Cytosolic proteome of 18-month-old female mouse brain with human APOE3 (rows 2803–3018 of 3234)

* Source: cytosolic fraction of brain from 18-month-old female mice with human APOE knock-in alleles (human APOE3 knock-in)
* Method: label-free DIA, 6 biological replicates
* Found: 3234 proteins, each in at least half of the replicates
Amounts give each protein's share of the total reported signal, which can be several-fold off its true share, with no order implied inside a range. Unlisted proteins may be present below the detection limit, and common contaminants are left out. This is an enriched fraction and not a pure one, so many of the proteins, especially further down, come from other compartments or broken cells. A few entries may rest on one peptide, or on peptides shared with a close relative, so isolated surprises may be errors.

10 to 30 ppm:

| gene name | name | known location |
| --- | --- | --- |
| Acp6 | Lysophosphatidic acid phosphatase type 6 | mitochondrion |
| Afdn | Afadin | cell junction and adherens junction |
| Arhgef12 | Rho guanine nucleotide exchange factor 12 | cytoplasm and membrane |
| Arl6 | ADP-ribosylation factor-like protein 6 | cell projection and cilium membrane |
| Atp5f1d | ATP synthase F(1) complex subunit delta, mitochondrial | mitochondrion |
| Atp9a | Probable phospholipid-transporting ATPase IIA | early endosome membrane and recycling endosome membrane |
| Bcr | Breakpoint cluster region protein | postsynaptic density and cell projection |
| Bsdc1 | BSD domain-containing protein 1 |  |
| Cacng8 | Voltage-dependent calcium channel gamma-8 subunit | cell membrane and postsynaptic density membrane |
| Casq2 | Calsequestrin-2 | sarcoplasmic reticulum lumen |
| Cd82 | CD82 antigen | cell membrane and cytoplasmic vesicle |
| Cdkl5 | Cyclin-dependent kinase-like 5 | nucleus and cytoplasm |
| Ces1c | Carboxylesterase 1C | endoplasmic reticulum |
| Chd4 | Chromodomain-helicase-DNA-binding protein 4 | nucleus and cytoplasm |
| Chmp5 | Charged multivesicular body protein 5 | cytoplasm and cytosol |
| Ciao2b | Cytosolic iron-sulfur assembly component 2B | nucleus and cytoplasm |
| Clec16a | Protein CLEC16A | endosome membrane and lysosome |
| Cnksr2 | Connector enhancer of kinase suppressor of ras 2 | cytoplasm and membrane |
| Comtd1 | Catechol O-methyltransferase domain-containing protein 1 | membrane |
| Cyb5r1 | NADH-cytochrome b5 reductase 1 | membrane |
| Ddx21 | Nucleolar RNA helicase 2 | nucleus and nucleolus |
| Ddx42 | ATP-dependent RNA helicase DDX42 | cytoplasm and nucleus |
| Dennd1a | DENN domain-containing protein 1A | cytoplasmic vesicle and clathrin-coated vesicle membrane |
| Dnajb2 | DnaJ homolog subfamily B member 2 | cytoplasm and nucleus |
| Dnajb4 | DnaJ homolog subfamily B member 4 | cytoplasm and cell membrane |
| Dock9 | Dedicator of cytokinesis protein 9 | endomembrane system |
| Eppk1 | Epiplakin | cytoplasm and cytoskeleton |
| Ergic3 | Endoplasmic reticulum-Golgi intermediate compartment protein 3 | endoplasmic reticulum and Golgi |
| Fkbp15 | FK506-binding protein 15 | cytoplasm and cell projection |
| Focad | Focadhesin | cell junction and focal adhesion |
| Fxyd1 | Phospholemman | cell membrane and sarcolemma |
| Gabra1 | Gamma-aminobutyric acid receptor subunit alpha-1 | postsynaptic cell membrane and cell membrane |
| Gabrg2 | Gamma-aminobutyric acid receptor subunit gamma-2 | postsynaptic cell membrane and cell membrane |
| Gfpt1 | Glutamine--fructose-6-phosphate aminotransferase [isomerizing] 1 |  |
| Gosr2 | Golgi SNAP receptor complex member 2 | Golgi and endoplasmic reticulum |
| Gria3 | Glutamate receptor 3 | cell membrane and postsynaptic cell membrane |
| Gspt2 | Eukaryotic peptide chain release factor GTP-binding subunit ERF3B | cytoplasm |
| Gtf2f1 | General transcription factor IIF subunit 1 | nucleus |
| H3-5 | Histone H3.3C | nucleus and chromosome |
| Hebp2 | Heme-binding protein 2 | cytoplasm and mitochondrion |
| Hikeshi | Protein Hikeshi | cytoplasm and cytosol |
| Hmgb2 | High mobility group protein B2 | nucleus and chromosome |
| Ica1 | Islet cell autoantigen 1 | cytoplasm and cytosol |
| Icmt | Protein-S-isoprenylcysteine O-methyltransferase | endoplasmic reticulum |
| Ikbkg | NF-kappa-B essential modulator | cytoplasm and nucleus |
| Irf2bp1 | Interferon regulatory factor 2-binding protein 1 | nucleus |
| Itm2b | Integral membrane protein 2B | Golgi and cell membrane |
| Klc4 | Kinesin light chain 4 | cytoplasm and cytoskeleton |
| Limk1 | LIM domain kinase 1 | cytoplasm and nucleus |
| Lipe | Hormone-sensitive lipase | cell membrane and membrane |
| Lmbrd1 | Lysosomal cobalamin transport escort protein LMBD1 | endoplasmic reticulum and lysosome |
| Lmbrd2 | G-protein coupled receptor-associated protein LMBRD2 | cell membrane |
| Lpp | Lipoma-preferred partner homolog | nucleus and cytoplasm |
| Lsm12 | Protein LSM12 | cytoplasm |
| Luc7l2 | Putative RNA-binding protein Luc7-like 2 | nucleus and nucleoplasm |
| Ly6h | Lymphocyte antigen 6H | cell membrane |
| Maoa | Amine oxidase [flavin-containing] A | mitochondrion |
| Mesd | LRP chaperone MESD | endoplasmic reticulum |
| Mettl13 | eEF1A lysine and N-terminal methyltransferase | cytoplasm and nucleus |
| Mlc1 | Membrane protein MLC1 | membrane and cell membrane |
| Mllt11 | Protein AF1q | nucleus and cytoplasm |
| Mterf2 | Transcription termination factor 2, mitochondrial | mitochondrion |
| Myo1d | Unconventional myosin-Id | cytoplasm and perikaryon |
| Naa30 | N-alpha-acetyltransferase 30 | cytoplasm and nucleus |
| Ndufa2 | NADH dehydrogenase [ubiquinone] 1 alpha subcomplex subunit 2 | mitochondrion |
| Nenf | Neudesin | secreted and extracellular space |
| Nrxn2 | Neurexin-2 | presynaptic cell membrane |
| Ntng1 | Netrin-G1 | cell membrane |
| Nucks1 | Nuclear ubiquitous casein and cyclin-dependent kinase substrate 1 | nucleus and chromosome |
| Nxn | Nucleoredoxin | cytoplasm and cytosol |
| Pcnp | PEST proteolytic signal-containing nuclear protein | nucleus |
| Pex14 | Peroxisomal membrane protein PEX14 | peroxisome |
| Pgm2 | Phosphopentomutase | cytoplasm and cytosol |
| Phb1 | Prohibitin 1 | mitochondrion and nucleus |
| Pip5k1a | Phosphatidylinositol 4-phosphate 5-kinase type-1 alpha | cell membrane and cytoplasm |
| Pitrm1 | Presequence protease, mitochondrial | mitochondrion |
| Rab35 | Ras-related protein Rab-35 | cell membrane and membrane |
| Rabl2 | Rab-like protein 2A |  |
| Rdh14 | Retinol dehydrogenase 14 |  |
| Rpap3 | RNA polymerase II-associated protein 3 |  |
| Rusf1 | RUS family member 1 | membrane |
| Sacs | Sacsin | cytoplasm |
| Sec23b | Protein transport protein Sec23B | cytoplasmic vesicle and copii-coated vesicle membrane |
| Sec61a2 | Protein transport protein Sec61 subunit alpha isoform 2 | endoplasmic reticulum |
| Sephs2 | Selenide, water dikinase 2 |  |
| Serpini1 | Neuroserpin | secreted and cytoplasmic vesicle |
| Sfxn5 | Sideroflexin-5 | mitochondrion |
| Shoc2 | Leucine-rich repeat protein SHOC-2 | cytoplasm and nucleus |
| Slc12a6 | Solute carrier family 12 member 6 | cell membrane and basolateral cell membrane |
| Slc25a22 | Mitochondrial glutamate carrier 1 | mitochondrion |
| Slc33a1 | Acetyl-coenzyme A transporter 1 | endoplasmic reticulum |
| Slc9a6 | Sodium/hydrogen exchanger 6 | endosome membrane and recycling endosome membrane |
| Smap | Small acidic protein |  |
| Smpd3 | Sphingomyelin phosphodiesterase 3 | Golgi and cell membrane |
| Spryd7 | SPRY domain-containing protein 7 |  |
| Syt17 | Synaptotagmin-17 | membrane |
| Tango2 | Transport and Golgi organization 2 homolog | cytoplasm and mitochondrion |
| Tapt1 | Transmembrane anterior posterior transformation protein 1 | cytoplasm and cytoskeleton |
| Tbc1d10b | TBC1 domain family member 10B | cytoplasm |
| Tesc | Calcineurin B homologous protein 3 | nucleus and cytoplasm |
| Tnfaip8l3 | Tumor necrosis factor alpha-induced protein 8-like protein 3 | cytoplasm and cell membrane |
| Trappc10 | Trafficking protein particle complex subunit 10 | Golgi |
| Trmt44 | Probable tRNA (uracil-O(2)-)-methyltransferase | cytoplasm |
| Trpv2 | Transient receptor potential cation channel subfamily V member 2 | cell membrane and cytoplasm |
| Ube2z | Ubiquitin-conjugating enzyme E2 Z | cytoplasm and nucleus |
| Uck2 | Uridine-cytidine kinase 2 |  |
| Ugt2a1 | UDP-glucuronosyltransferase 2A1 | membrane |
| Usp34 | Ubiquitin carboxyl-terminal hydrolase 34 |  |
| Washc1 | WASH complex subunit 1 | early endosome membrane and recycling endosome membrane |
| Wdr5 | WD repeat-containing protein 5 | nucleus |
| Wdr81 | WD repeat-containing protein 81 | early endosome membrane and late endosome membrane |
| Wnk1 | Serine/threonine-protein kinase WNK1 | cytoplasm and nucleus |
| Yjefn3 | YjeF N-terminal domain-containing protein 3 |  |
| Zfr | Zinc finger RNA-binding protein | nucleus and cytoplasm |
| Zmpste24 | CAAX prenyl protease 1 homolog | endoplasmic reticulum and nucleus |
| Zyg11b | Protein zyg-11 homolog B |  |

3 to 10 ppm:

| gene name | description | known location |
| --- | --- | --- |
| Abcb1a | ATP-dependent translocase ABCB1 | cell membrane and apical cell membrane |
| Ablim1 | Actin-binding LIM protein 1 | cytoplasm and cytoskeleton |
| Ano8 | Anoctamin-8 | cell membrane |
| Anpep | Aminopeptidase N | cell membrane |
| Armh3 | Armadillo-like helical domain-containing protein 3 | Golgi and cytoplasm |
| Atg9a | Autophagy-related protein 9A | preautophagosomal structure membrane and cytoplasmic vesicle |
| Bdh1 | D-beta-hydroxybutyrate dehydrogenase, mitochondrial | mitochondrion |
| Cacna2d2 | Voltage-dependent calcium channel subunit alpha-2/delta-2 | membrane |
| Camlg | Guided entry of tail-anchored proteins factor CAMLG | endoplasmic reticulum |
| Ccdc47 | PAT complex subunit CCDC47 | endoplasmic reticulum and rough endoplasmic reticulum membrane |
| Cnot11 | CCR4-NOT transcription complex subunit 11 | cytoplasm and nucleus |
| Cplx3 | Complexin-3 | synapse and cell membrane |
| Cpsf7 | Cleavage and polyadenylation specificity factor subunit 7 | nucleus and cytoplasm |
| Cth | Cystathionine gamma-lyase | cytoplasm |
| Ctnna3 | Catenin alpha-3 | cytoplasm and cytoskeleton |
| Ctu2 | Cytoplasmic tRNA 2-thiolation protein 2 | cytoplasm |
| Cyp2d11 | Cytochrome P450 2D11 | endoplasmic reticulum and microsome membrane |
| Dad1 | Dolichyl-diphosphooligosaccharide--protein glycosyltransferase subunit DAD1 | endoplasmic reticulum |
| Dap3 | Small ribosomal subunit protein mS29 | mitochondrion |
| Dgke | Diacylglycerol kinase epsilon | membrane and cytoplasm |
| Elp2 | Elongator complex protein 2 | cytoplasm and nucleus |
| Erap1 | Endoplasmic reticulum aminopeptidase 1 | endoplasmic reticulum |
| F8a1 | 40-kDa huntingtin-associated protein | cytoplasm and nucleus |
| Fam98a | Protein FAM98A |  |
| Fcho2 | F-BAR domain only protein 2 | membrane and clathrin-coated pit |
| Fdx1 | Adrenodoxin, mitochondrial | mitochondrion |
| Fdx2 | Ferredoxin-2, mitochondrial | mitochondrion |
| Flii | Protein flightless-1 homolog | nucleus and cytoplasm |
| Gpr37 | Prosaposin receptor GPR37 | cell projection and dendrite |
| Gprasp1 | G-protein coupled receptor-associated sorting protein 1 | cytoplasm |
| H1-0 | Histone H1.0 | nucleus and chromosome |
| Hcn1 | Potassium/sodium hyperpolarization-activated cyclic nucleotide-gated channel 1 | cell membrane |
| Hecw2 | E3 ubiquitin-protein ligase HECW2 | cytoplasm and cytoskeleton |
| Hexa | Beta-hexosaminidase subunit alpha | lysosome |
| Hs1bp3 | HCLS1-binding protein 3 |  |
| Hsd11b1 | 11-beta-hydroxysteroid dehydrogenase 1 | endoplasmic reticulum |
| Hspb1 | Heat shock protein beta-1 | cytoplasm and nucleus |
| Irf3 | Interferon regulatory factor 3 | cytoplasm and nucleus |
| Itch | E3 ubiquitin-protein ligase Itchy | cell membrane and cytoplasm |
| Kcnh7 | Voltage-gated inwardly rectifying potassium channel KCNH7 | cell membrane |
| Kndc1 | Kinase non-catalytic C-lobe domain-containing protein 1 | cell projection and dendrite |
| L2hgdh | L-2-hydroxyglutarate dehydrogenase, mitochondrial | mitochondrion |
| Lama5 | Laminin subunit alpha-5 | secreted and extracellular space |
| Lmcd1 | LIM and cysteine-rich domains protein 1 | cytoplasm and nucleus |
| Lpcat4 | Lysophospholipid acyltransferase LPCAT4 | endoplasmic reticulum |
| Lrrc7 | Leucine-rich repeat-containing protein 7 | cytoplasm and postsynaptic density |
| Lrrc8a | Volume-regulated anion channel subunit LRRC8A | cell membrane and lysosome |
| Lrrc8c | Volume-regulated anion channel subunit LRRC8C | cell membrane and endoplasmic reticulum |
| Lysmd2 | LysM and putative peptidoglycan-binding domain-containing protein 2 |  |
| Mrpl10 | Large ribosomal subunit protein uL10m | mitochondrion |
| Mtnd4 | NADH-ubiquinone oxidoreductase chain 4 | mitochondrion |
| Ndufa12 | NADH dehydrogenase [ubiquinone] 1 alpha subcomplex subunit 12 | mitochondrion |
| Ndufs4 | NADH dehydrogenase [ubiquinone] iron-sulfur protein 4, mitochondrial | mitochondrion |
| Ngb | Neuroglobin | cytoplasm and cytosol |
| Nop56 | Nucleolar protein 56 | nucleus and nucleolus |
| Osgep | tRNA N6-adenosine threonylcarbamoyltransferase | cytoplasm and nucleus |
| Otud4 | OTU domain-containing protein 4 | cytoplasm and nucleus |
| Pcmtd1 | Protein-L-isoaspartate O-methyltransferase domain-containing protein 1 | cytoplasm and membrane |
| Penk | Proenkephalin-A | cytoplasmic vesicle and secretory vesicle |
| Pex11b | Peroxisomal membrane protein 11B | peroxisome |
| Pgk2 | Phosphoglycerate kinase 2 | cytoplasm |
| Pon2 | Serum paraoxonase/arylesterase 2 | membrane |
| Ppp1r13b | Apoptosis-stimulating of p53 protein 1 | cytoplasm and nucleus |
| Prkag2 | 5'-AMP-activated protein kinase subunit gamma-2 |  |
| Prmt3 | Protein arginine N-methyltransferase 3 | cytoplasm and cytosol |
| Prmt8 | Protein arginine N-methyltransferase 8 | cell membrane |
| Prps2 | Ribose-phosphate pyrophosphokinase 2 |  |
| Pxn | Paxillin | cytoplasm and cytoskeleton |
| Rbbp4 | Histone-binding protein RBBP4 | nucleus and chromosome |
| Rcc2 | Protein RCC2 | nucleus and nucleolus |
| Rnf170 | E3 ubiquitin-protein ligase RNF170 | endoplasmic reticulum |
| Rpap1 | RNA polymerase II-associated protein 1 | nucleus |
| Safb | Scaffold attachment factor B1 | nucleus |
| Scarb2 | Lysosome membrane protein 2 | lysosome |
| Scyl1 | N-terminal kinase-like protein | cytoplasm and cytoskeleton |
| Sdhb | Succinate dehydrogenase [ubiquinone] iron-sulfur subunit, mitochondrial | mitochondrion |
| Sestd1 | SEC14 domain and spectrin repeat-containing protein 1 |  |
| Sf3b1 | Splicing factor 3B subunit 1 | nucleus |
| Sf3b4 | Splicing factor 3B subunit 4 | nucleus |
| Snrnp200 | U5 small nuclear ribonucleoprotein 200 kDa helicase | nucleus |
| Snx16 | Sorting nexin-16 | early endosome membrane and late endosome membrane |
| Sorl1 | Sortilin-related receptor | Golgi and endosome membrane |
| Srpra | Signal recognition particle receptor subunit alpha | endoplasmic reticulum |
| Srrm2 | Serine/arginine repetitive matrix protein 2 | nucleus |
| Srsf10 | Serine/arginine-rich splicing factor 10 | nucleus |
| Ssbp1 | Single-stranded DNA-binding protein, mitochondrial | mitochondrion |
| Stx17 | Syntaxin-17 | endoplasmic reticulum and smooth endoplasmic reticulum membrane |
| Sypl1 | Synaptophysin-like protein 1 | cytoplasmic vesicle membrane and melanosome |
| Tceal3 | Transcription elongation factor A protein-like 3 | nucleus |
| Tcof1 | Treacle protein | nucleus and nucleolus |
| Tmem30a | Cell cycle control protein 50A | membrane and cell membrane |
| Tspan9 | Tetraspanin-9 | membrane |
| Tubgcp4 | Gamma-tubulin complex component 4 | cytoplasm and cytoskeleton |
| Uap1 | UDP-N-acetylhexosamine pyrophosphorylase | cytoplasm and cytosol |
| Uros | Uroporphyrinogen-III synthase | cytoplasm and cytosol |
| Vps11 | Vacuolar protein sorting-associated protein 11 homolog | late endosome membrane and lysosome |
| Wdr41 | WD repeat-containing protein 41 | cytoplasm |
| Xpo4 | Exportin-4 | cytoplasm and nucleus |
| Xpot | Exportin-T | nucleus and cytoplasm |
| Yif1b | Protein YIF1B | endoplasmic reticulum and Golgi |